## Rhox5, Homeobox protein Rhox5, Mus musculus

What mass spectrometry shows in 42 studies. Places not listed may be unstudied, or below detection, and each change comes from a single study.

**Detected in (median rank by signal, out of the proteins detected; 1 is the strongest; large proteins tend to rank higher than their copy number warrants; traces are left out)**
- Ba/F3 cells [no. 1000 of 4900 (3 studies, 830 to 1300)]
- Renca cells [no. 470 of 920 (1 study)]
- Neuro-2a cells [no. 1600 of 6900 (3 studies, 1100 to 1800)]
- ML-1 cells [no. 1800 of 7000 (1 study)]
- CT26 cells [no. 1000 of 2100 (1 study)]
- BV-2 cells [no. 1300 of 2500 (3 studies, 1000 to 1400)]
- MH22a cells [no. 2400 of 6300 (1 study)]
- NIH-3T3 cells [no. 2400 of 5300 (4 studies, 1600 to 3300)]
- embryonic stem cells [no. 2600 of 5900 (8 studies, middle half 2100 to 3200)]
- gastruloids [no. 2700 of 5500 (1 study)]
- LLC cells [no. 2900 of 5500 (1 study)]
- N9 microglia [no. 3200 of 6300 (1 study)]
- hepatoma cells [no. 3800 of 8600 (1 study)]
- CGR8 cells [no. 3200 of 6000 (1 study)]
- GT1-7 cells [no. 2600 of 3700 (1 study)]
- Hepa 1-6 cells [no. 2900 of 4500 (1 study)]
- E0771 cells [no. 3300 of 6000 (1 study)]
- embryo [no. 3600 of 5700 (1 study)]
- NSC-34 cells [no. 4400 of 6300 (1 study)]

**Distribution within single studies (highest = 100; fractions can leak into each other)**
- BV-2 cells 100

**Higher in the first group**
- mTOR inhibitor (5 days) vs normal E4.5, in single pre-implantation mouse embryos: 1.7× (n=4)
- 24 h of epiblast-like cell induction vs untreated, in mouse embryonic stem cells (E14TG2a) differentiated towards epiblast-like cells: 8.9× (n=4)
- 48 h of epiblast-like cell induction vs untreated, in mouse embryonic stem cells (E14TG2a) differentiated towards epiblast-like cells: 12× (n=4)
- 72 h of epiblast-like cell induction vs untreated, in mouse embryonic stem cells (E14TG2a) differentiated towards epiblast-like cells: 4.6× (n=4)
- CHIR99021 only (PD0325901 withdrawn) for 1 day vs 2iL, in mouse E14Tg2a embryonic stem cells: 1.7× (n=3)
- Klhl13 and Dusp9 heterozygous deletion vs XX wild type, in female 1.8 XX mouse embryonic stem cells: 1.8× (n=6)
- 2i + LIF medium vs serum + LIF medium, in 46C mouse embryonic stem cells: 1.9× (n=2)
- Lsd1 knockout vs wild type, in mouse CCE embryonic stem cells: 1.9× (n=4)
- epiblast-like cells (48 h differentiation) vs naive embryonic stem cells, both wild type, in epiblast-like cells differentiated for 48 h from mouse J1 embryonic stem cells vs naive mouse J1 embryonic stem cells cultured in 2i/LIF: 4.4× (n=3)
- 48 h vs 0 h, in mouse embryonic stem cell-derived gastruloids: 2.4× (n=3)
- 6-AN/Cys@ZIF-8 (24 h) vs untreated, in mouse Hepa1-6 hepatoma cells: 1.6× (n=4)

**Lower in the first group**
- quizartinib (24 h) vs untreated, in mouse Ba/F3 cells expressing FLT3-ITD with the insertion in the juxtamembrane domain: 2.1× (n=4)
- quizartinib (24 h) vs untreated, in mouse Ba/F3 cells expressing FLT3-ITD with the insertion in the tyrosine kinase domain: 1.9× (n=4)
- midostaurin (100 nM, 24 h) vs untreated, in subcellular fractions of mouse Ba/F3 cells expressing FLT3-ITD in the juxtamembrane domain: 2.8× (n=3)
- wild-type LSD1 rescue vs Lsd1 knockout, in mouse CCE embryonic stem cells: 2.2× (n=4)
- catalytic-mutant LSD1 (A540E/K662A) rescue vs Lsd1 knockout, in mouse CCE embryonic stem cells: 2.1× (n=4)
- 120 h vs 0 h, in mouse embryonic stem cell-derived gastruloids: 2.3× (n=3)
- 72 h vs 0 h, in mouse embryonic stem cell-derived gastruloids: 2.5× (n=3)
- 96 h vs 0 h, in mouse embryonic stem cell-derived gastruloids: 3.9× (n=3)
- Ndufs4 knockout vs non-targeting control, in allograft tumors of mouse melanoma cells grown in C57BL/6 mice: 3.2× (n=4)
- day 3 vs day 1 after plating, Erk1 R84H, in NIH3T3 mouse fibroblast stable clones expressing human Erk1: 3.2× (n=3)
- LPS vs untreated, in ROSA control knockout cells, in RAW264.7-Dox-Cas9 mouse macrophage cells with Cas9 induced by doxycycline: 1.8× (n=3)

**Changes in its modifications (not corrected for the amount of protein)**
- S106 phosphorylation (P52651): JAK2 V617F vs wild-type JAK2, both untreated, in mouse Ba/F3 pro-B cells expressing JAK2: quantified only in V617F untreated (n=4)
- S141 phosphorylation (P52651): JAK2 V617F vs wild-type JAK2, both untreated, in mouse Ba/F3 pro-B cells expressing JAK2: 1.7× lower (n=4)
- S141 phosphorylation (P52651): EPO vs untreated, wild-type JAK2, in mouse Ba/F3 pro-B cells expressing JAK2: 1.9× higher (n=4)
- S141 phosphorylation (P52651): ruxolitinib and EPO vs EPO alone, wild-type JAK2, in mouse Ba/F3 pro-B cells expressing JAK2: 4× lower (n=4)